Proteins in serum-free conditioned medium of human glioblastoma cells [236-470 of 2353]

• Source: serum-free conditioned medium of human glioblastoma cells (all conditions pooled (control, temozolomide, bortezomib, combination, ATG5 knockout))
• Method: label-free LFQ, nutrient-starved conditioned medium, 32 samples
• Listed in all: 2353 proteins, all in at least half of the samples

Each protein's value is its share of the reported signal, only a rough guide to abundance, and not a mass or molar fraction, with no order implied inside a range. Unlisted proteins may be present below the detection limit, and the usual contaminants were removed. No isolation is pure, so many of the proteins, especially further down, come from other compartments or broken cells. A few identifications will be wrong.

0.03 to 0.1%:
Alanine--tRNA ligase, cytoplasmic (AARS1): annotated in: cytoplasm and nucleus; Cytosolic acyl coenzyme A thioester hydrolase (ACOT7): annotated in: cytoplasm and cytosol; Actin-related protein 2 (ACTR2): annotated in: cytoplasm and cytoskeleton; Disintegrin and metalloproteinase domain-containing protein 9 (ADAM9): annotated in: cell membrane and secreted; Aldo-keto reductase family 1 member A1 (AKR1A1): annotated in: cytoplasm and cytosol; Acidic leucine-rich nuclear phosphoprotein 32 family member A (ANP32A): annotated in: nucleus and cytoplasm; AP-2 complex subunit beta (AP2B1): annotated in: cell membrane and membrane; Acylamino-acid-releasing enzyme (APEH): annotated in: cytoplasm; Actin-related protein 2/3 complex subunit 1B (ARPC1B): annotated in: cytoplasm and cytoskeleton; Actin-related protein 2/3 complex subunit 2 (ARPC2): annotated in: cytoplasm and cytoskeleton; Actin-related protein 2/3 complex subunit 4 (ARPC4): annotated in: cytoplasm and cytoskeleton; Bifunctional purine biosynthesis protein ATIC (ATIC): annotated in: cytoplasm and cytosol; Tyrosine-protein kinase receptor UFO (AXL): annotated in: cell membrane; Complement component 1 Q subcomponent-binding protein, mitochondrial (C1QBP): annotated in: mitochondrion and nucleus; Calcyclin-binding protein (CACYBP): annotated in: nucleus and cytoplasm; Cullin-associated NEDD8-dissociated protein 1 (CAND1): annotated in: cytoplasm and nucleus; Calpain-2 catalytic subunit (CAPN2): annotated in: cytoplasm and cell membrane; F-actin-capping protein subunit beta (CAPZB): annotated in: cytoplasm and cytoskeleton; Calpastatin (CAST); Chromobox protein homolog 3 (CBX3): annotated in: nucleus; Coiled-coil domain-containing protein 80 (CCDC80): annotated in: secreted and extracellular space.
T-complex protein 1 subunit delta (CCT4): annotated in: cytoplasm and melanosome; T-complex protein 1 subunit zeta (CCT6A): annotated in: cytoplasm; T-complex protein 1 subunit eta (CCT7): annotated in: cytoplasm; CD81 antigen (CD81): annotated in: cell membrane and basolateral cell membrane; Hsp90 co-chaperone Cdc37 (CDC37): annotated in: cytoplasm; Cadherin-13 (CDH13): annotated in: cell membrane and cytoplasm; Cadherin-2 (CDH2): annotated in: cell membrane and sarcolemma; Protein CDV3 homolog (CDV3): annotated in: cytoplasm; Cysteine and histidine-rich domain-containing protein 1 (CHORDC1); CCHC-type zinc finger nucleic acid binding protein (CNBP): annotated in: nucleus and cytoplasm; Cytosolic non-specific dipeptidase (CNDP2): annotated in: cytoplasm; Collagen alpha-1(XVIII) chain (COL18A1): annotated in: secreted and extracellular space; Collagen alpha-2(IV) chain (COL4A2): annotated in: secreted and extracellular space; Coatomer subunit alpha (COPA): annotated in: cytoplasm and Golgi; Coatomer subunit beta' (COPB2): annotated in: cytoplasm and cytosol; Coatomer subunit epsilon (COPE): annotated in: cytoplasm and Golgi; Coatomer subunit gamma-1 (COPG1): annotated in: cytoplasm and Golgi; Macrophage colony-stimulating factor 1 (CSF1): annotated in: cell membrane and secreted; Cysteine and glycine-rich protein 1 (CSRP1): annotated in: nucleus; Cystatin-B (CSTB): annotated in: cytoplasm and nucleus; Lysosomal protective protein (CTSA): annotated in: lysosome.
Cathepsin B (CTSB): annotated in: lysosome and melanosome; Interleukin-8 (CXCL8): annotated in: secreted; Drebrin (DBN1): annotated in: cytoplasm and cell projection; N(G),N(G)-dimethylarginine dimethylaminohydrolase 1 (DDAH1); Spliceosome RNA helicase DDX39B (DDX39B): annotated in: nucleus and cytoplasm; Dihydrolipoyl dehydrogenase, mitochondrial (DLD): annotated in: mitochondrion and nucleus; Aspartyl aminopeptidase (DNPEP): annotated in: cytoplasm; Dipeptidyl peptidase 3 (DPP3): annotated in: cytoplasm and cytosol; Destrin (DSTN); Cytoplasmic dynein 1 heavy chain 1 (DYNC1H1): annotated in: cytoplasm and cytoskeleton; Eukaryotic translation initiation factor 3 subunit A (EIF3A): annotated in: cytoplasm; Eukaryotic translation initiation factor 3 subunit B (EIF3B): annotated in: cytoplasm and stress granule; Eukaryotic translation initiation factor 4 gamma 1 (EIF4G1): annotated in: cytoplasm and nucleus; Autotaxin (ENPP2): annotated in: secreted; Bifunctional glutamate/proline--tRNA ligase (EPRS1): annotated in: cytoplasm and cytosol; S-formylglutathione hydrolase (ESD): annotated in: cytoplasm and cytoplasmic vesicle; Fumarate hydratase, mitochondrial (FH): annotated in: mitochondrion and cytoplasm; Four and a half LIM domains protein 1 (FHL1): annotated in: cytoplasm and nucleus; Peptidyl-prolyl cis-trans isomerase FKBP4 (FKBP4): annotated in: cytoplasm and cytosol; Plasma alpha-L-fucosidase (FUCA2): annotated in: secreted; Ras GTPase-activating protein-binding protein 1 (G3BP1): annotated in: cytoplasm and cytosol.
Neutral alpha-glucosidase AB (GANAB): annotated in: endoplasmic reticulum and Golgi; Glycine--tRNA ligase (GARS1): annotated in: cytoplasm and cell projection; 1,4-alpha-glucan-branching enzyme (GBE1); Glutaredoxin-3 (GLRX3): annotated in: cytoplasm and cytosol; Aspartate aminotransferase, cytoplasmic (GOT1): annotated in: cytoplasm; Gelsolin (GSN): annotated in: cytoplasm and cytoskeleton; Glutathione reductase, mitochondrial (GSR): annotated in: mitochondrion and cytoplasm; Glutathione S-transferase omega-1 (GSTO1): annotated in: cytoplasm and cytosol; Histone H2A type 1-J (H2AC14/H2AC12/H2AJ/…): annotated in: nucleus and chromosome; Histone H2B type 1-L (H2BC13/H2BC14/H2BC15/…): annotated in: nucleus and chromosome; Histone H4 (H4C1): annotated in: nucleus and chromosome; Histidine--tRNA ligase, cytoplasmic (HARS1): annotated in: cytoplasm; Hepatoma-derived growth factor (HDGF): annotated in: nucleus and cytoplasm; Hexokinase-1 (HK1): annotated in: mitochondrion and cytoplasm; Heterogeneous nuclear ribonucleoprotein A3 (HNRNPA3): annotated in: nucleus; Heterogeneous nuclear ribonucleoprotein A/B (HNRNPAB): annotated in: nucleus and cytoplasm; Heterogeneous nuclear ribonucleoprotein L (HNRNPL): annotated in: nucleus and nucleoplasm; Heterogeneous nuclear ribonucleoprotein R (HNRNPR): annotated in: nucleus and microsome; Heterogeneous nuclear ribonucleoprotein U (HNRNPU): annotated in: nucleus and chromosome; Hypoxanthine-guanine phosphoribosyltransferase (HPRT1): annotated in: cytoplasm; Heat shock 70 kDa protein 13 (HSPA13): annotated in: microsome and endoplasmic reticulum.
Heat shock 70 kDa protein 6 (HSPA6); Stress-70 protein, mitochondrial (HSPA9): annotated in: mitochondrion and nucleus; Isocitrate dehydrogenase [NADP] cytoplasmic (IDH1): annotated in: cytoplasm and cytosol; Cation-independent mannose-6-phosphate receptor (IGF2R): annotated in: Golgi and endosome membrane; Insulin-like growth factor-binding protein 2 (IGFBP2): annotated in: secreted; Insulin-like growth factor-binding protein 3 (IGFBP3): annotated in: secreted and nucleus; Insulin-like growth factor-binding protein 5 (IGFBP5): annotated in: secreted and cytoplasm; Interleukin-6 (IL6): annotated in: secreted; Importin-7 (IPO7): annotated in: cytoplasm and nucleus; Cytosol aminopeptidase (LAP3): annotated in: cytoplasm; LIM and SH3 domain protein 1 (LASP1): annotated in: cytoplasm and cell cortex; Plastin-2 (LCP1): annotated in: cytoplasm and cytoskeleton; Low-density lipoprotein receptor (LDLR): annotated in: cell membrane and membrane; Lamin-B1 (LMNB1): annotated in: nucleus; Lamin-B2 (LMNB2): annotated in: nucleus; Lysosomal alpha-mannosidase (MAN2B1): annotated in: lysosome; Mitogen-activated protein kinase 1 (MAPK1): annotated in: cytoplasm and cytoskeleton; Myristoylated alanine-rich C-kinase substrate (MARCKS): annotated in: cell membrane and cytoplasm; Methionine adenosyltransferase 2 subunit beta (MAT2B); Hepatocyte growth factor receptor (MET): annotated in: membrane and secreted; C-type mannose receptor 2 (MRC2): annotated in: membrane.
Major vault protein (MVP): annotated in: cytoplasm and nucleus; Nucleosome assembly protein 1-like 1 (NAP1L1): annotated in: nucleus and melanosome; Nuclear autoantigenic sperm protein (NASP): annotated in: cytoplasm and nucleus; Protein Niban 2 (NIBAN2): annotated in: cytoplasm and cytosol; Nidogen-1 (NID1): annotated in: secreted and extracellular space; Puromycin-sensitive aminopeptidase (NPEPPS): annotated in: cytoplasm and cytosol; NAD(P)H dehydrogenase [quinone] 1 (NQO1): annotated in: cytoplasm and cytosol; Neuropilin-1 (NRP1): annotated in: secreted and mitochondrion; Nucleobindin-2 (NUCB2): annotated in: Golgi and membrane; ADP-sugar pyrophosphatase (NUDT5): annotated in: nucleus; Nuclear mitotic apparatus protein 1 (NUMA1): annotated in: nucleus and nucleoplasm; Obg-like ATPase 1 (OLA1): annotated in: cytoplasm and nucleus; Proliferation-associated protein 2G4 (PA2G4): annotated in: cytoplasm and nucleus; Polyadenylate-binding protein 1 (PABPC1): annotated in: cytoplasm and stress granule; Bifunctional phosphoribosylaminoimidazole carboxylase/phosphoribosylaminoimidazole succinocarboxamide synthetase (PAICS); Peptidyl-glycine alpha-amidating monooxygenase (PAM): annotated in: cytoplasmic vesicle and secretory vesicle membrane; Proliferating cell nuclear antigen (PCNA): annotated in: nucleus; Programmed cell death protein 5 (PDCD5); Programmed cell death 6-interacting protein (PDCD6IP): annotated in: cytoplasm and cytosol; Protein disulfide-isomerase A4 (PDIA4): annotated in: endoplasmic reticulum and melanosome; PDZ and LIM domain protein 1 (PDLIM1): annotated in: cytoplasm and cytoskeleton.
PDZ and LIM domain protein 5 (PDLIM5): annotated in: postsynaptic density and presynapse; Phosphoribosylformylglycinamidine synthase (PFAS): annotated in: cytoplasm; 6-phosphogluconolactonase (PGLS): annotated in: cytoplasm; Phosphopentomutase (PGM2): annotated in: cytoplasm and cytosol; Phosphoacetylglucosamine mutase (PGM3); Multifunctional procollagen lysine hydroxylase and glycosyltransferase LH3 (PLOD3): annotated in: rough endoplasmic reticulum and endoplasmic reticulum; Inorganic pyrophosphatase (PPA1): annotated in: cytoplasm; Serine/threonine-protein phosphatase PP1-alpha catalytic subunit (PPP1CA): annotated in: cytoplasm and nucleus; Serine/threonine-protein phosphatase 2A 65 kDa regulatory subunit A alpha isoform (PPP2R1A): annotated in: cytoplasm and nucleus; Peroxiredoxin-4 (PRDX4): annotated in: cytoplasm and endoplasmic reticulum; Proteasome subunit alpha type-2 (PSMA2): annotated in: cytoplasm and nucleus; Proteasome subunit alpha type-3 (PSMA3): annotated in: cytoplasm and nucleus; Proteasome subunit alpha type-5 (PSMA5): annotated in: cytoplasm and nucleus; Proteasome subunit alpha type-6 (PSMA6): annotated in: cytoplasm and nucleus; Proteasome subunit beta type-2 (PSMB2): annotated in: cytoplasm and nucleus; Proteasome subunit beta type-3 (PSMB3): annotated in: cytoplasm and nucleus; Proteasome subunit beta type-4 (PSMB4): annotated in: cytoplasm and nucleus; Proteasome subunit beta type-7 (PSMB7): annotated in: cytoplasm and nucleus; 26S proteasome non-ATPase regulatory subunit 1 (PSMD1); Proteasome activator complex subunit 1 (PSME1); Proteasome activator complex subunit 2 (PSME2).
Inactive tyrosine-protein kinase 7 (PTK7): annotated in: membrane and cell junction; Peroxidasin homolog (PXDN): annotated in: secreted and extracellular space; Glycogen phosphorylase, liver form (PYGL): annotated in: cytoplasm and cytosol; Glutamine--tRNA ligase (QARS1): annotated in: cytoplasm and cytosol; Small ribosomal subunit protein RACK1 (RACK1): annotated in: cell membrane and cytoplasm; UV excision repair protein RAD23 homolog B (RAD23B): annotated in: nucleus and cytoplasm; GTP-binding nuclear protein Ran (RAN): annotated in: nucleus and cytoplasm; Ran-specific GTPase-activating protein (RANBP1); Arginine--tRNA ligase, cytoplasmic (RARS1): annotated in: cytoplasm and cytosol; Histone-binding protein RBBP4 (RBBP4): annotated in: nucleus and chromosome; Reticulocalbin-1 (RCN1): annotated in: endoplasmic reticulum; Radixin (RDX): annotated in: cell membrane and cytoplasm; Large ribosomal subunit protein uL1 (RPL10A): annotated in: cytoplasm; Large ribosomal subunit protein uL18 (RPL5): annotated in: cytoplasm and nucleus; Large ribosomal subunit protein uL10 (RPLP0/RPLP0P6): annotated in: nucleus and cytoplasm; Large ribosomal subunit protein P1 (RPLP1); Large ribosomal subunit protein P2 (RPLP2); Small ribosomal subunit protein uS2 (RPSA): annotated in: cell membrane and cytoplasm; Ras suppressor protein 1 (RSU1); Protein S100-A11 (S100A11): annotated in: cytoplasm and nucleus; Syndecan-4 (SDC4): annotated in: membrane and secreted.
Syntenin-1 (SDCBP): annotated in: cell junction and focal adhesion; Protein SEC13 homolog (SEC13): annotated in: cytoplasmic vesicle and copii-coated vesicle membrane; Protein transport protein Sec23A (SEC23A): annotated in: cytoplasmic vesicle and copii-coated vesicle membrane; Septin-2 (SEPTIN2): annotated in: cytoplasm and cytoskeleton; Septin-7 (SEPTIN7): annotated in: cytoplasm and chromosome; SERPINE1 mRNA-binding protein 1 (SERBP1): annotated in: cytoplasm and nucleus; Serpin B6 (SERPINB6): annotated in: cytoplasm; Glia-derived nexin (SERPINE2): annotated in: secreted and extracellular space; Splicing factor 3B subunit 3 (SF3B3): annotated in: nucleus; Splicing factor, proline- and glutamine-rich (SFPQ): annotated in: nucleus and cytoplasm; S-phase kinase-associated protein 1 (SKP1); Amino acid transporter heavy chain SLC3A2 (SLC3A2): annotated in: apical cell membrane and cell membrane; Spermine synthase (SMS); Staphylococcal nuclease domain-containing protein 1 (SND1): annotated in: cytoplasm and nucleus; U5 small nuclear ribonucleoprotein 200 kDa helicase (SNRNP200): annotated in: nucleus; Lupus La protein (SSB): annotated in: nucleus; Hsc70-interacting protein (ST13/ST13P5/ST13P4): annotated in: cytoplasm; Heterogeneous nuclear ribonucleoprotein Q (SYNCRIP): annotated in: cytoplasm and microsome; Tubulin-specific chaperone A (TBCA): annotated in: cytoplasm and cytoskeleton; Tripeptidyl-peptidase 1 (TPP1): annotated in: lysosome and melanosome; Tubulin beta chain (TUBB): annotated in: cytoplasm and cytoskeleton.
Tubulin beta-8 chain (TUBB8): annotated in: cytoplasm and cytoskeleton; Twinfilin-2 (TWF2): annotated in: cytoplasm and cytoskeleton; Thioredoxin-like protein 1 (TXNL1): annotated in: cytoplasm and nucleus; SUMO-activating enzyme subunit 2 (UBA2): annotated in: cytoplasm and nucleus; Ubiquitin-conjugating enzyme E2 N (UBE2N): annotated in: nucleus and cytoplasm; Ubiquitin carboxyl-terminal hydrolase 14 (USP14): annotated in: cytoplasm and cell membrane; Ubiquitin carboxyl-terminal hydrolase 5 (USP5): annotated in: cytoplasm and stress granule; Vasorin (VASN): annotated in: membrane and secreted; Vascular endothelial growth factor C (VEGFC): annotated in: secreted; Vacuolar protein sorting-associated protein 35 (VPS35): annotated in: cytoplasm and membrane; Exportin-1 (XPO1): annotated in: cytoplasm and nucleus; X-ray repair cross-complementing protein 5 (XRCC5): annotated in: nucleus and nucleolus; X-ray repair cross-complementing protein 6 (XRCC6): annotated in: nucleus and chromosome; Y-box-binding protein 1 (YBX1): annotated in: cytoplasm and nucleus; 14-3-3 protein eta (YWHAH); Zyxin (ZYX): annotated in: cytoplasm and cytoskeleton.

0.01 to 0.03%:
Coatomer subunit delta (ARCN1): annotated in: cytoplasm and Golgi; Brain acid soluble protein 1 (BASP1): annotated in: cell membrane and cell projection; Bone morphogenetic protein 1 (BMP1): annotated in: Golgi and secreted; Complement C4-A (C4A): annotated in: secreted and synapse; Caprin-1 (CAPRIN1): annotated in: cytoplasm and cytoplasmic ribonucleoprotein granule; Clathrin light chain A (CLTA): annotated in: cytoplasmic vesicle membrane and membrane; Coatomer subunit beta (COPB1): annotated in: cytoplasm and Golgi; Catenin alpha-1 (CTNNA1): annotated in: cytoplasm and cytoskeleton; Procathepsin L (CTSL): annotated in: lysosome and apical cell membrane; Dihydropyrimidinase-related protein 2 (DPYSL2): annotated in: cytoplasm and cytosol; EGF-like repeat and discoidin I-like domain-containing protein 3 (EDIL3): annotated in: secreted.
Elongation factor 1-alpha 2 (EEF1A2): annotated in: endoplasmic reticulum; Eukaryotic translation initiation factor 2 subunit 3 (EIF2S3/EIF2S3B): annotated in: cytoplasm and cytosol; Beta-hexosaminidase subunit beta (HEXB): annotated in: lysosome and cytoplasmic vesicle; Heterogeneous nuclear ribonucleoproteins C1/C2 (HNRNPC): annotated in: nucleus; Serine protease HTRA1 (HTRA1): annotated in: cell membrane and secreted; Laminin subunit beta-2 (LAMB2): annotated in: secreted and extracellular space; Platelet-activating factor acetylhydrolase IB subunit beta (PAFAH1B1): annotated in: cytoplasm and cytoskeleton; Perilipin-3 (PLIN3): annotated in: lipid droplet and endosome membrane; Purine nucleoside phosphorylase (PNP): annotated in: cytoplasm; Ras-related protein Rab-11B (RAB11B): annotated in: recycling endosome membrane and cytoplasmic vesicle; RNA-binding motif protein, X chromosome (RBMX): annotated in: nucleus.
Protein S100-A6 (S100A6): annotated in: nucleus and cytoplasm; Small ubiquitin-related modifier 2 (SUMO2): annotated in: nucleus and pml body; Tubulin-folding cofactor B (TBCB): annotated in: cytoplasm and cytoskeleton; Thymosin beta-10 (TMSB10): annotated in: cytoplasm and cytoskeleton; Tumor protein D54 (TPD52L2); Ubiquitin-conjugating enzyme E2 D3 (UBE2D3/UBE2D2): annotated in: cell membrane and endosome membrane; Ubiquitin-conjugating enzyme E2 variant 1 (UBE2V1): annotated in: nucleus; Prefoldin subunit 3 (VBP1): annotated in: cytoplasm and nucleus.